YOR289W, Uncharacterized protein YOR289W in Saccharomyces cerevisiae

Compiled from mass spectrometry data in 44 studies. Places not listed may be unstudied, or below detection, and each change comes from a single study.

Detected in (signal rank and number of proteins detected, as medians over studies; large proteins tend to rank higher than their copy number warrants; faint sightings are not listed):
- meiotic cells; no. 1100 of 2600 (1 study)
- cultured cells; no. 1600 of 3500 (36 studies, middle half 1100 to 2000)

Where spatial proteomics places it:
- cytosol; yeast cells

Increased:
- wild-type Saccharomyces cerevisiae cells grown in SCD medium | tunicamycin (4 h) vs untreated | quantified only in WT tunicamycin 4 h (n=4)
- wild-type Saccharomyces cerevisiae cells grown in SCD medium | tunicamycin (2 h) vs untreated | quantified only in WT tunicamycin 2 h (n=4)
- wild-type Saccharomyces cerevisiae cells grown in SCD medium | rpn4 deletion vs wild type, both untreated | quantified only in rpn4 untreated (n=4)
- wild-type Saccharomyces cerevisiae cells grown in SCD medium | tunicamycin (4 h) vs untreated, in rpn4 deletion cells | 9.2x (n=4)
- Saccharomyces cerevisiae cells grown in synthetic complete glucose medium | ups1Δ vs wild type | 4.1x (n=4)
- Saccharomyces cerevisiae cells | 42 °C for 60 min vs 25 °C, Hsf1-depleted Msn2/4-deleted cells | quantified only in Mutant pellet 42C (n=3)
- Saccharomyces cerevisiae cells | 37 °C for 60 min vs 25 °C, Hsf1-depleted Msn2/4-deleted cells | quantified only in Mutant pellet 37C (n=3)
- Saccharomyces cerevisiae cells | Hsf1 depletion with Msn2/Msn4 deletion vs wild type, at 37 °C for 60 min | quantified only in Mutant pellet 37C (n=3)
- Saccharomyces cerevisiae BY4741 cells | 2 h glycerol at 37°C vs glucose, wild type | 4.5x (n=4)
- whole-cell homogenate of Saccharomyces cerevisiae (strain SSY122) cells grown in SCD medium | 8 mM DTT (2 h) vs untreated | quantified only in DTT (n=3)
- whole-cell homogenate of Saccharomyces cerevisiae (strain SSY122) cells grown in SCD medium | 2 ug/ml tunicamycin (3 h) vs untreated | quantified only in tunicamycin (n=3)
- Saccharomyces cerevisiae cells | ethanol vs glucose as carbon source, wild type | quantified only in WT ethanol (n=4)
- haploid Saccharomyces cerevisiae cells grown in SCD medium | prior heat shock vs no heat shock, 1 h glucose starvation | 2.2x (n=4)
- haploid Saccharomyces cerevisiae cells grown in SCD medium | prior heat shock vs no heat shock, 20 h glucose starvation | 2x (n=4)
- haploid Saccharomyces cerevisiae cells grown in SCD medium | prior heat shock vs no heat shock, 1 h glucose starvation with antimycin A | 2.7x (n=4)
- haploid Saccharomyces cerevisiae cells grown in SCD medium | prior heat shock vs no heat shock, 20 h glucose starvation with antimycin A | 3.1x (n=4)

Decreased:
- Saccharomyces cerevisiae cells | 2 h recovery vs YPE growth, wild type | 1.8x (n=3)
- Saccharomyces cerevisiae W303-derived yeast cells | atg13 deletion vs wild type, both under nitrogen starvation | 1.8x (n=3)
- Saccharomyces cerevisiae W303-derived yeast cells | atg13 pho81 double deletion vs wild type, both under nitrogen starvation | 1.8x (n=3)